**Mouse sciatic nerve axoplasm proteins captured by the B2 SINE RNA 3' fragment versus biotin-only beads**

B2 SINE RNAs are noncoding transcripts made by RNA polymerase III from a highly repeated mouse transposable element, and they rise in sensory neurons after sciatic nerve injury. Here a biotinylated RNA matching the 3' part of the B2 consensus (nucleotides 75-166) served as bait in axoplasm extracted from mouse sciatic nerve, with streptavidin beads carrying only biotin as the control.

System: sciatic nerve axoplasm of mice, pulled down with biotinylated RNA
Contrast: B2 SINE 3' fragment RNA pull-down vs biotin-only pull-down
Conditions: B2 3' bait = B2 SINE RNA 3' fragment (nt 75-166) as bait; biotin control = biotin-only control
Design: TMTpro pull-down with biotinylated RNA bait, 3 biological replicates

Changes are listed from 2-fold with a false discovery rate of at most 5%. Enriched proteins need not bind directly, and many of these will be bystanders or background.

Of 1389 proteins compared, 435 were enriched.

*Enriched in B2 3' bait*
Y-box-binding protein 1 (Ybx1): 7.6×; Insulin-like growth factor 2 mRNA-binding protein 2 (Igf2bp2): 6.7×; Nucleolin (Ncl): 6×; RNA 3'-terminal phosphate cyclase (RtcA): 5.8×; Y-box-binding protein 3 (Ybx3): 5.8×; Ribose-phosphate pyrophosphokinase 1 (Prps1): 5.7×; Heterogeneous nuclear ribonucleoprotein A/B (Hnrnpab): 5.2×; Transcriptional regulator protein Pur-beta (Purb): 4.9×; Calreticulin (Calr): 4.8×; Transcriptional activator protein Pur-alpha (Pura): 4.8×; DIS3-like exonuclease 2 (Dis3l2): 4.8×; Membrane-associated progesterone receptor component 1 (Pgrmc1): 4.7×; Bifunctional glutamate/proline--tRNA ligase (Eprs1): 4.5×; Protein argonaute-1 (Ago1): 4.4×; Protein argonaute-2 (Ago2): 4.4×; Lysine--tRNA ligase (Kars1): 4.3×; Malectin (Mlec): 4.3×; Large ribosomal subunit protein uL4 (Rpl4): 4.2×; Heterogeneous nuclear ribonucleoprotein D0 (Hnrnpd): 4×; Aldehyde dehydrogenase family 3 member A2 (Aldh3a2): 4×; Eukaryotic translation elongation factor 1 epsilon-1 (Eef1e1): 3.9×; Small ribosomal subunit protein eS1 (Rps3a): 3.9×; Cytochrome b5 type B (Cyb5b): 3.8×; Aminoacyl tRNA synthase complex-interacting multifunctional protein 1 (Aimp1): 3.8×.
Protein disulfide-isomerase A3 (Pdia3): 3.8×; Influenza virus NS1A-binding protein homolog (Ivns1abp): 3.8×; Phosphatidylinositol-3-phosphatase SAC1 (Sacm1l): 3.7×; Small ribosomal subunit protein uS4 (Rps9): 3.7×; Cold shock domain-containing protein E1 (Csde1): 3.6×; RNA-binding protein Raly (Raly): 3.6×; Aspartate--tRNA ligase, cytoplasmic (Dars1): 3.6×; Cytochrome b-c1 complex subunit 1, mitochondrial (Uqcrc1): 3.6×; Caveolae-associated protein 1 (Cavin1): 3.6×; Peptidyl-prolyl cis-trans isomerase B (Ppib): 3.6×; Heterogeneous nuclear ribonucleoprotein K (Hnrnpk): 3.6×; Heterogeneous nuclear ribonucleoprotein A1 (Hnrnpa1): 3.5×; Glucosidase 2 subunit beta (Prkcsh): 3.5×; Large ribosomal subunit protein eL6 (Rpl6): 3.5×; Heterogeneous nuclear ribonucleoprotein A3 (Hnrnpa3): 3.5×; PRA1 family protein 3 (Arl6ip5): 3.5×; Reticulocalbin-3 (Rcn3): 3.4×; BTB/POZ domain-containing protein KCTD8 (Kctd8): 3.4×; Prenylcysteine oxidase 1 (Pcyox1): 3.4×; Collagen alpha-1(XIV) chain (Col14a1): 3.4×; tRNA (adenine(58)-N(1))-methyltransferase non-catalytic subunit TRM6 (Trmt6): 3.4×; Heterogeneous nuclear ribonucleoprotein U-like protein 2 (Hnrnpul2): 3.4×; Carbonyl reductase [NADPH] 2 (Cbr2): 3.4×; Calnexin (Canx): 3.4×.
Phosphoribosyl pyrophosphate synthase-associated protein 2 (Prpsap2): 3.4×; Collagen alpha-1(VI) chain (Col6a1): 3.4×; Glucose-6-phosphate isomerase (Gpi): 3.3×; Fibronectin (Fn1): 3.3×; Collagen alpha-2(I) chain (Col1a2): 3.3×; Glutamine--tRNA ligase (Qars1): 3.3×; Large ribosomal subunit protein uL1 (Rpl10a): 3.3×; Transketolase (Tkt): 3.3×; U1 small nuclear ribonucleoprotein A (Snrpa): 3.3×; NADH-cytochrome b5 reductase 3 (Cyb5r3): 3.3×; Heterogeneous nuclear ribonucleoprotein D-like (Hnrnpdl): 3.2×; Leucine-rich PPR motif-containing protein, mitochondrial (Lrpprc): 3.2×; Fibrinogen beta chain (Fgb): 3.2×; 2-hydroxyacylsphingosine 1-beta-galactosyltransferase (Ugt8): 3.2×; Protein-glutamine gamma-glutamyltransferase 2 (Tgm2): 3.2×; Dolichyl-diphosphooligosaccharide--protein glycosyltransferase subunit STT3B (Stt3b): 3.2×; Cytochrome c oxidase subunit 4 isoform 1, mitochondrial (Cox4i1): 3.2×; Endoplasmic reticulum chaperone BiP (Hspa5): 3.2×; Signal peptidase complex catalytic subunit SEC11A (Sec11a): 3.2×; Histidine--tRNA ligase, cytoplasmic (Hars1): 3.2×; Large ribosomal subunit protein eL13 (Rpl13): 3.2×; Saccharopine dehydrogenase-like oxidoreductase (Sccpdh): 3.2×; U8 snoRNA-decapping enzyme (Nudt16): 3.1×; Heterogeneous nuclear ribonucleoprotein L (Hnrnpl): 3.1×.
Arginine--tRNA ligase, cytoplasmic (Rars1): 3.1×; Large ribosomal subunit protein eL31 (Rpl31): 3.1×; Dolichyl-diphosphooligosaccharide--protein glycosyltransferase subunit 1 (Rpn1): 3.1×; Caveolin-1 (Cav1): 3.1×; Vesicle-associated membrane protein-associated protein B (Vapb): 3.1×; Threonine--tRNA ligase 1, cytoplasmic (Tars1): 3.1×; Large ribosomal subunit protein uL10 (Rplp0): 3.1×; Methionine--tRNA ligase, cytoplasmic (Mars1): 3.1×; Very-long-chain enoyl-CoA reductase (Tecr): 3.1×; La-related protein 1 (Larp1): 3.1×; Small ribosomal subunit protein uS5 (Rps2): 3.1×; Microtubule-associated protein 4 (Map4): 3.1×; Fructose-bisphosphate aldolase A (Aldoa): 3×; Far upstream element-binding protein 2 (Khsrp): 3×; Cytochrome c oxidase subunit NDUFA4 (Ndufa4): 3×; Transmembrane emp24 domain-containing protein 10 (Tmed10): 3×; Cytochrome b-c1 complex subunit 8 (Uqcrq): 3×; Lupus La protein homolog (Ssb): 3×; Calcium/calmodulin-dependent protein kinase type II subunit gamma (Camk2g): 3×; ATP synthase F(1) complex subunit delta, mitochondrial (Atp5f1d): 3×; Prolargin (Prelp): 3×; Aminoacyl tRNA synthase complex-interacting multifunctional protein 2 (Aimp2): 3×; Microtubule-associated protein 1B (Map1b): 3×; Vesicle-associated membrane protein-associated protein A (Vapa): 3×.
Calumenin (Calu): 3×; Alpha-1,3/1,6-mannosyltransferase ALG2 (Alg2): 2.9×; RNA transcription, translation and transport factor protein (RTRAF): 2.9×; Sterol-4-alpha-carboxylate 3-dehydrogenase, decarboxylating (Nsdhl): 2.9×; Transmembrane protein 43 (Tmem43): 2.9×; Fibrinogen alpha chain (Fga): 2.9×; Collagen alpha-2(VI) chain (Col6a2): 2.9×; Large ribosomal subunit protein uL13 (Rpl13a): 2.9×; Sodium/potassium-transporting ATPase subunit beta-1 (Atp1b1): 2.9×; Dolichyl-diphosphooligosaccharide--protein glycosyltransferase subunit 2 (Rpn2): 2.9×; Serpin H1 (Serpinh1): 2.9×; Radixin (Rdx): 2.9×; Potassium-transporting ATPase alpha chain 1 (Atp4a): 2.9×; Phosphatidylinositol 4-phosphate 5-kinase type-1 gamma (Pip5k1c): 2.9×; Basigin (Bsg): 2.9×; NADPH--cytochrome P450 reductase (Por): 2.8×; Nucleoside diphosphate kinase A (Nme1): 2.8×; Long-chain fatty acid transport protein 4 (Slc27a4): 2.8×; Heterogeneous nuclear ribonucleoprotein U (Hnrnpu): 2.8×; ATP-dependent RNA helicase DHX15 (Dhx15): 2.8×; Cytochrome c oxidase subunit 2 (Mtco2): 2.8×; Myelin proteolipid protein (Plp1): 2.8×; Creatine kinase M-type (Ckm): 2.8×; Fibrinogen gamma chain (Fgg): 2.8×.
Flavin-containing monooxygenase 1 (Fmo1): 2.8×; Small ribosomal subunit protein eS7 (Rps7): 2.8×; Carboxylesterase 1D (Ces1d): 2.8×; Cytochrome c oxidase subunit 6C (Cox6c): 2.8×; Large ribosomal subunit protein eL8 (Rpl7a): 2.8×; D-aminoacyl-tRNA deacylase 1 (Dtd1): 2.8×; ER membrane protein complex subunit 2 (Emc2): 2.8×; Microtubule-associated protein 1A (Map1a): 2.8×; Complement C1q subcomponent subunit B (C1qb): 2.8×; Endoplasmic reticulum junction formation protein lunapark (Lnpk): 2.8×; Lysophosphatidylserine lipase ABHD12 (Abhd12): 2.7×; ADP/ATP translocase 1 (Slc25a4): 2.7×; E3 ubiquitin-protein ligase NEDD4-like (Nedd4l): 2.7×; Pyruvate dehydrogenase E1 component subunit alpha, somatic form, mitochondrial (Pdha1): 2.7×; Far upstream element-binding protein 1 (Fubp1): 2.7×; Protein mono-ADP-ribosyltransferase PARP12 (Parp12): 2.7×; Dehydrogenase/reductase SDR family member 7 (Dhrs7): 2.7×; Dolichyl-diphosphooligosaccharide--protein glycosyltransferase subunit MAGT1 (Magt1): 2.7×; Aldehyde dehydrogenase, mitochondrial (Aldh2): 2.7×; Asporin (Aspn): 2.7×; Ras-related protein Rap-1A (Rap1a): 2.7×; Protein disulfide-isomerase (P4hb): 2.7×; Large ribosomal subunit protein eL15 (Rpl15): 2.7×; Dolichyl-diphosphooligosaccharide--protein glycosyltransferase subunit STT3A (Stt3a): 2.7×.
Dolichyl-diphosphooligosaccharide--protein glycosyltransferase 48 kDa subunit (Ddost): 2.7×; Histone H1.2 (H1-2): 2.7×; RNA cytosine C(5)-methyltransferase NSUN2 (Nsun2): 2.7×; Prenylcysteine oxidase 1-like (Pcyox1l): 2.7×; Alpha-crystallin B chain (Cryab): 2.7×; Tricarboxylate transport protein, mitochondrial (Slc25a1): 2.7×; RNA-splicing ligase RtcB homolog (Rtcb): 2.7×; Heterogeneous nuclear ribonucleoprotein Q (Syncrip): 2.6×; Caveolae-associated protein 2 (Cavin2): 2.6×; KH domain-containing RNA-binding protein QKI (Qki): 2.6×; Moesin (Msn): 2.6×; Membrane-associated progesterone receptor component 2 (Pgrmc2): 2.6×; Small ribosomal subunit protein uS15 (Rps13): 2.6×; Phosphatidylinositol 4-phosphate 5-kinase type-1 alpha (Pip5k1a): 2.6×; Isocitrate dehydrogenase [NADP], mitochondrial (Idh2): 2.6×; Catalase (Cat): 2.6×; Large ribosomal subunit protein uL2 (Rpl8): 2.6×; Cytochrome b-c1 complex subunit 2, mitochondrial (Uqcrc2): 2.6×; Hypoxanthine-guanine phosphoribosyltransferase (Hprt1): 2.6×; Small ribosomal subunit protein eS6 (Rps6): 2.6×; MAP7 domain-containing protein 1 (Map7d1): 2.6×; ATP synthase peripheral stalk subunit b, mitochondrial (Atp5pb): 2.6×; Phenylalanine--tRNA ligase alpha subunit (Farsa): 2.6×; Erlin-2 (Erlin2): 2.6×.
Zinc finger C2HC domain-containing protein 1A (Zc2hc1a): 2.6×; Adipocyte plasma membrane-associated protein (Apmap): 2.6×; Nucleobindin-1 (Nucb1): 2.6×; Heterogeneous nuclear ribonucleoproteins A2/B1 (Hnrnpa2b1): 2.6×; Sideroflexin-3 (Sfxn3): 2.6×; Small ribosomal subunit protein uS13 (Rps18): 2.6×; DAZ-associated protein 1 (Dazap1): 2.6×; Endoplasmin (Hsp90b1): 2.6×; Pyruvate kinase PKM (Pkm): 2.6×; ATP-dependent 6-phosphofructokinase, muscle type (Pfkm): 2.6×; NADP-dependent malic enzyme (Me1): 2.6×; Eukaryotic translation initiation factor 2 subunit 1 (Eif2s1): 2.5×; Bifunctional purine biosynthesis protein ATIC (Atic): 2.5×; Heterogeneous nuclear ribonucleoprotein M (Hnrnpm): 2.5×; Large ribosomal subunit protein uL23 (Rpl23a): 2.5×; Thioredoxin-related transmembrane protein 1 (Tmx1): 2.5×; 1-phosphatidylinositol 4,5-bisphosphate phosphodiesterase delta-1 (Plcd1): 2.5×; MAP/microtubule affinity-regulating kinase 3 (Mark3): 2.5×; Solute carrier family 25 member 3 (Slc25a3): 2.5×; Ceruloplasmin (Cp): 2.5×; Thy-1 membrane glycoprotein (Thy1): 2.5×; Histone H2A.Z (H2az1): 2.5×; Signal peptide peptidase (Hm13): 2.5×; N(G),N(G)-dimethylarginine dimethylaminohydrolase 1 (Ddah1): 2.5×.
Small ribosomal subunit protein eS4 (Rps4x): 2.5×; Aldehyde dehydrogenase 1A1 (Aldh1a1): 2.5×; Staphylococcal nuclease domain-containing protein 1 (Snd1): 2.5×; Vigilin (Hdlbp): 2.5×; Cytochrome b5 (Cyb5a): 2.5×; Prohibitin 1 (Phb1): 2.5×; BOS complex subunit NOMO1 (Nomo1): 2.5×; Amine oxidase [flavin-containing] B (Maob): 2.5×; Sarcoplasmic/endoplasmic reticulum calcium ATPase 2 (Atp2a2): 2.5×; Coagulation factor XIII A chain (F13a1): 2.5×; Cytochrome b-c1 complex subunit 6, mitochondrial (Uqcrh): 2.5×; Neutral alpha-glucosidase AB (Ganab): 2.5×; ATP-dependent RNA helicase DDX1 (Ddx1): 2.5×; SPARC-related modular calcium-binding protein 2 (Smoc2): 2.5×; Kinesin-like protein KIF21A (Kif21a): 2.5×; Aspartate aminotransferase, mitochondrial (Got2): 2.5×; Secreted frizzled-related protein 3 (Frzb): 2.5×; NAD(P) transhydrogenase, mitochondrial (Nnt): 2.5×; Decorin (Dcn): 2.5×; Interleukin enhancer-binding factor 3 (Ilf3): 2.5×; Threonine--tRNA ligase 2, cytoplasmic (Tars3): 2.5×; Protein disulfide-isomerase TMX3 (Tmx3): 2.5×; Cytoplasmic FMR1-interacting protein 1 (Cyfip1): 2.5×; Small ribosomal subunit protein uS9 (Rps16): 2.5×.
Dimethylaniline monooxygenase [N-oxide-forming] 2 (Fmo2): 2.4×; Phosphoribosyl pyrophosphate synthase-associated protein 1 (Prpsap1): 2.4×; SPARC (Sparc): 2.4×; Aconitate hydratase, mitochondrial (Aco2): 2.4×; Aspartyl aminopeptidase (Dnpep): 2.4×; Dolichyl-diphosphooligosaccharide--protein glycosyltransferase subunit DAD1 (Dad1): 2.4×; Disintegrin and metalloproteinase domain-containing protein 10 (Adam10): 2.4×; Leucine--tRNA ligase, cytoplasmic (Lars1): 2.4×; PRA1 family protein 2 (Praf2): 2.4×; Phenylalanine--tRNA ligase beta subunit (Farsb): 2.4×; Delta-aminolevulinic acid dehydratase (Alad): 2.4×; Extracellular matrix protein 1 (Ecm1): 2.4×; Protein LSM14 homolog A (Lsm14a): 2.4×; Eukaryotic translation initiation factor 2 subunit 3, X-linked (Eif2s3x): 2.4×; NADH-ubiquinone oxidoreductase 75 kDa subunit, mitochondrial (Ndufs1): 2.4×; Interferon-induced transmembrane protein 2 (Ifitm2): 2.4×; Large ribosomal subunit protein uL24 (Rpl26): 2.4×; Small ribosomal subunit protein uS8 (Rps15a): 2.4×; Guanine nucleotide-binding protein G(i) subunit alpha-3 (Gnai3): 2.4×; Large ribosomal subunit protein uL18 (Rpl5): 2.4×; CDGSH iron-sulfur domain-containing protein 2 (Cisd2): 2.4×; Non-selective voltage-gated ion channel VDAC3 (Vdac3): 2.4×; Neutral cholesterol ester hydrolase 1 (Nceh1): 2.4×; Extended synaptotagmin-1 (Esyt1): 2.4×.
Cell adhesion molecule 4 (Cadm4): 2.4×; Immunoglobulin heavy constant mu (Ighm): 2.4×; Dehydrogenase/reductase SDR family member 1 (Dhrs1): 2.4×; Alpha-(1,6)-fucosyltransferase (Fut8): 2.4×; Stress-induced-phosphoprotein 1 (Stip1): 2.4×; Annexin A6 (Anxa6): 2.4×; Isoleucine--tRNA ligase, cytoplasmic (Iars1): 2.4×; Heterogeneous nuclear ribonucleoprotein U-like protein 1 (Hnrnpul1): 2.4×; V-type proton ATPase subunit D (Atp6v1d): 2.4×; Polyadenylate-binding protein 1 (Pabpc1): 2.4×; Atlastin-3 (Atl3): 2.4×; Transmembrane emp24 domain-containing protein 9 (Tmed9): 2.4×; Succinate dehydrogenase [ubiquinone] iron-sulfur subunit, mitochondrial (Sdhb): 2.4×; Basal cell adhesion molecule (Bcam): 2.4×; Myocilin (Myoc): 2.4×; Cytochrome P450 2E1 (Cyp2e1): 2.3×; Polypyrimidine tract-binding protein 3 (Ptbp3): 2.3×; Cytochrome c1, heme protein, mitochondrial (Cyc1): 2.3×; Mitochondrial amidoxime reducing component 2 (Mtarc2): 2.3×; Small ribosomal subunit protein RACK1 (Rack1): 2.3×; Citrate synthase, mitochondrial (Cs): 2.3×; Endoplasmic reticulum transmembrane helix translocase (Atp13a1): 2.3×; Syntaxin-1B (Stx1b): 2.3×; Endoplasmic reticulum resident protein 44 (Erp44): 2.3×.
Amine oxidase [flavin-containing] A (Maoa): 2.3×; Guanine nucleotide-binding protein G(i) subunit alpha-1 (Gnai1): 2.3×; Probable ATP-dependent RNA helicase DDX17 (Ddx17): 2.3×; Ribosome-binding protein 1 (Rrbp1): 2.3×; CD9 antigen (Cd9): 2.3×; Unconventional myosin-Ic (Myo1c): 2.3×; Collagen alpha-1(III) chain (Col3a1): 2.3×; Peroxisomal targeting signal 1 receptor (Pex5): 2.3×; Estradiol 17-beta-dehydrogenase 11 (Hsd17b11): 2.3×; Pregnancy zone protein (Pzp): 2.3×; Pseudouridylate synthase 7 homolog (Pus7): 2.3×; Protein disulfide-isomerase A6 (Pdia6): 2.3×; Collagen alpha-1(I) chain (Col1a1): 2.3×; Tyrosine--tRNA ligase, cytoplasmic (Yars1): 2.3×; Guanine nucleotide-binding protein G(s) subunit alpha isoforms short (Gnas): 2.3×; Antiviral innate immune response receptor RIG-I (Rigi): 2.3×; Casein kinase II subunit alpha (Csnk2a1): 2.3×; Threonine--tRNA ligase, mitochondrial (Tars2): 2.3×; Plasma membrane calcium-transporting ATPase 4 (Atp2b4): 2.3×; Interleukin enhancer-binding factor 2 (Ilf2): 2.3×; WD repeat-containing protein 1 (Wdr1): 2.3×; Hexokinase-1 (Hk1): 2.3×; Epoxide hydrolase 1 (Ephx1): 2.3×; Junctional adhesion molecule C (Jam3): 2.3×.
tRNA-dihydrouridine(47) synthase [NAD(P)(+)]-like (Dus3l): 2.3×; Band 4.1-like protein 2 (Epb41l2): 2.3×; Trifunctional enzyme subunit alpha, mitochondrial (Hadha): 2.3×; Casein kinase II subunit beta (Csnk2b): 2.3×; Very long-chain specific acyl-CoA dehydrogenase, mitochondrial (Acadvl): 2.3×; Antiviral innate immune response effector IFIT1 (Ifit1): 2.3×; Polyribonucleotide nucleotidyltransferase 1, mitochondrial (Pnpt1): 2.3×; Guanine nucleotide-binding protein G(o) subunit alpha (Gnao1): 2.3×; Phosphatidylinositol 5-phosphate 4-kinase type-2 alpha (Pip4k2a): 2.3×; Carbonic anhydrase 3 (Ca3): 2.3×; Small ribosomal subunit protein uS17 (Rps11): 2.2×; MICOS complex subunit Mic60 (Immt): 2.2×; Dual specificity protein phosphatase 15 (Dusp15): 2.2×; Regulator of nonsense transcripts 1 (Upf1): 2.2×; TAR DNA-binding protein 43 (Tardbp): 2.2×; Long-chain fatty acid transport protein 1 (Slc27a1): 2.2×; 5'-3' exonuclease PLD4 (Pld4): 2.2×; Large ribosomal subunit protein uL30 (Rpl7): 2.2×; BOS complex subunit NCLN (Ncln): 2.2×; Myelin P2 protein (Pmp2): 2.2×; Adenosylhomocysteinase (Ahcy): 2.2×; Long-chain-fatty-acid--CoA ligase 6 (Acsl6): 2.2×; Copine-6 (Cpne6): 2.2×; Glycogen phosphorylase, muscle form (Pygm): 2.2×.
Complement C3 (C3): 2.2×; Asparagine--tRNA ligase, cytoplasmic (Nars1): 2.2×; 1-phosphatidylinositol 4,5-bisphosphate phosphodiesterase beta-3 (Plcb3): 2.2×; ATP-citrate synthase (Acly): 2.2×; Endonuclease domain-containing 1 protein (Endod1): 2.2×; Annexin A5 (Anxa5): 2.2×; Glutathione S-transferase Mu 1 (Gstm1): 2.2×; Basement membrane-specific heparan sulfate proteoglycan core protein (Hspg2): 2.2×; Reticulocalbin-1 (Rcn1): 2.2×; Histone H2B type 1-F/J/L (H2bc7): 2.2×; Peroxiredoxin-like 2A (Prxl2a): 2.2×; Coronin-1A (Coro1a): 2.2×; Protein THEM6 (Them6): 2.2×; Steryl-sulfatase (Sts): 2.2×; Coronin-1B (Coro1b): 2.2×; Annexin A4 (Anxa4): 2.2×; ER membrane protein complex subunit 1 (Emc1): 2.2×; Myelin expression factor 2 (Myef2): 2.2×; Sodium/potassium-transporting ATPase subunit alpha-2 (Atp1a2): 2.2×; Dihydropyrimidinase-related protein 5 (Dpysl5): 2.2×; Histidine-rich glycoprotein (Hrg): 2.2×; Proliferation-associated protein 2G4 (Pa2g4): 2.2×; Rho-related GTP-binding protein RhoG (Rhog): 2.2×; Cell adhesion molecule 3 (Cadm3): 2.2×.
Glycogen phosphorylase, brain form (Pygb): 2.2×; Large ribosomal subunit protein eL22 (Rpl22): 2.2×; ATP synthase peripheral stalk subunit F6, mitochondrial (Atp5pf): 2.2×; Long-chain specific acyl-CoA dehydrogenase, mitochondrial (Acadl): 2.2×; Very-long-chain (3R)-3-hydroxyacyl-CoA dehydratase 3 (Hacd3): 2.1×; Large ribosomal subunit protein eL18 (Rpl18): 2.1×; Major vault protein (Mvp): 2.1×; Histone H3.3C (H3-5): 2.1×; Reticulon-3 (Rtn3): 2.1×; Protein disulfide-isomerase A4 (Pdia4): 2.1×; Septin-11 (Septin11): 2.1×; Myelin protein P0 (Mpz): 2.1×; Ubiquitin carboxyl-terminal hydrolase 25 (Usp25): 2.1×; Matrix-remodeling-associated protein 7 (Mxra7): 2.1×; Mitochondrial carnitine/acylcarnitine carrier protein (Slc25a20): 2.1×; Golgi SNAP receptor complex member 2 (Gosr2): 2.1×; Transportin-2 (Tnpo2): 2.1×; Reticulon-1 (Rtn1): 2.1×; Transitional endoplasmic reticulum ATPase (Vcp): 2.1×; Histone H1.4 (H1-4): 2.1×; Cytoskeleton-associated protein 4 (Ckap4): 2.1×; 6-phosphogluconate dehydrogenase, decarboxylating (Pgd): 2.1×; Selenocysteine-specific elongation factor (Eefsec): 2.1×; Sarcoplasmic/endoplasmic reticulum calcium ATPase 1 (Atp2a1): 2.1×.
Golgi apparatus protein 1 (Glg1): 2.1×; Transforming protein RhoA (Rhoa): 2.1×; Polypyrimidine tract-binding protein 2 (Ptbp2): 2.1×; Translation initiation factor eIF2B subunit epsilon (Eif2b5): 2.1×; Protein lin-7 homolog C (Lin7c): 2.1×; ATP synthase F(1) complex subunit gamma, mitochondrial (Atp5f1c): 2.1×; Guanine nucleotide-binding protein G(q) subunit alpha (Gnaq): 2.1×; Glycerophosphocholine phosphodiesterase GPCPD1 (Gpcpd1): 2.1×; Septin-2 (Septin2): 2.1×; YTH domain-containing family protein 1 (Ythdf1): 2.1×; 2,4-dienoyl-CoA reductase [(3E)-enoyl-CoA-producing], mitochondrial (Decr1): 2.1×; Glucose-6-phosphate 1-dehydrogenase X (G6pdx): 2.1×; Inter-alpha-trypsin inhibitor heavy chain H2 (Itih2): 2.1×; Vesicular integral-membrane protein VIP36 (Lman2): 2.1×; Echinoderm microtubule-associated protein-like 1 (Eml1): 2.1×; Lipoamide acyltransferase component of branched-chain alpha-keto acid dehydrogenase complex, mitochondrial (Dbt): 2.1×; Medium-chain specific acyl-CoA dehydrogenase, mitochondrial (Acadm): 2.1×; Metalloreductase STEAP3 (Steap3): 2.1×; Tropomyosin alpha-4 chain (Tpm4): 2.1×; Aldo-keto reductase family 1 member A1 (Akr1a1): 2.1×; Sodium/potassium-transporting ATPase subunit alpha-3 (Atp1a3): 2.1×; Large ribosomal subunit protein uL3 (Rpl3): 2.1×; Long-chain-fatty-acid--CoA ligase 1 (Acsl1): 2.1×; Prostacyclin synthase (Ptgis): 2.1×.
ATP synthase peripheral stalk subunit d, mitochondrial (Atp5pd): 2.1×; ADP/ATP translocase 2 (Slc25a5): 2.1×; Gelsolin (Gsn): 2.1×; Scavenger receptor class A member 5 (Scara5): 2.1×; Acetoacetyl-CoA synthetase (Aacs): 2.1×; Lethal(2) giant larvae protein homolog 1 (Llgl1): 2.1×; Albumin (Alb): 2.1×; Programmed cell death protein 6 (Pdcd6): 2.1×; 2-hydroxyacyl-CoA lyase 2 (Ilvbl): 2.1×; Elongation factor 1-gamma (Eef1g): 2.1×; Small ribosomal subunit protein eS19 (Rps19): 2.1×; NADH dehydrogenase [ubiquinone] 1 beta subcomplex subunit 11, mitochondrial (Ndufb11): 2.1×; Beta-hexosaminidase subunit beta (Hexb): 2×; Hematopoietic progenitor cell antigen CD34 (Cd34): 2×; ATP-dependent (S)-NAD(P)H-hydrate dehydratase (Naxd): 2×; Golgi integral membrane protein 4 (Golim4): 2×; Xaa-Pro aminopeptidase 2 (Xpnpep2): 2×; Non-selective voltage-gated ion channel VDAC1 (Vdac1): 2×; Proteasome subunit alpha type-4 (Psma4): 2×; Cytochrome c oxidase subunit 5B, mitochondrial (Cox5b): 2×; Numb-like protein (Numbl): 2×; Coatomer subunit beta (Copb1): 2×; Probable ATP-dependent RNA helicase DDX6 (Ddx6): 2×; Small ribosomal subunit protein uS3 (Rps3): 2×.
Cilia- and flagella-associated protein 410 (Cfap410): 2×; Fructose-bisphosphate aldolase C (Aldoc): 2×; Hormone-sensitive lipase (Lipe): 2×; Serine/threonine-protein kinase MARK1 (Mark1): 2×; Hypoxia up-regulated protein 1 (Hyou1): 2×; Elongation factor 1-alpha 2 (Eef1a2): 2×; Coatomer subunit gamma-2 (Copg2): 2×; Putative RNA-binding protein Luc7-like 2 (Luc7l2): 2×; Vacuolar protein sorting-associated protein 35 (Vps35): 2×; AP-2 complex subunit mu (Ap2m1): 2×; Tumor protein D54 (Tpd52l2): 2×; Vesicle-associated membrane protein 8 (Vamp8): 2×; Septin-7 (Septin7): 2×; Glutathione hydrolase 7 (Ggt7): 2×; Small ribosomal subunit protein uS7 (Rps5): 2×; Prolow-density lipoprotein receptor-related protein 1 (Lrp1): 2×; Large ribosomal subunit protein uL11 (Rpl12): 2×; Alpha-centractin (Actr1a): 2×; Non-selective voltage-gated ion channel VDAC2 (Vdac2): 2×; Amine oxidase [copper-containing] 3 (Aoc3): 2×; Protein arginine N-methyltransferase 5 (Prmt5): 2×; Platelet glycoprotein 4 (Cd36): 2×; Calsequestrin-1 (Casq1): 2×; C-type lectin domain family 10 member A (Clec10a): 2×.
Carnitine O-palmitoyltransferase 2, mitochondrial (Cpt2): 2×; Breast carcinoma-amplified sequence 1 homolog (Bcas1): 2×; Endophilin-B2 (Sh3glb2): 2×.

RNA-binding proteins lead the list, including Y-box proteins 1 and 3, IGF2BP2, nucleolin, Pur-alpha and Pur-beta, Argonaute-1 and -2, CSDE1 and the 3'-to-5' exonuclease DIS3L2. Enrichment over biotin-only beads is broad across the proteome, so moderately enriched proteins may bind RNA nonspecifically. Nerve axoplasm is not purely neuronal, and proteins such as caveolin-1 likely come from Schwann cells or other nerve cells.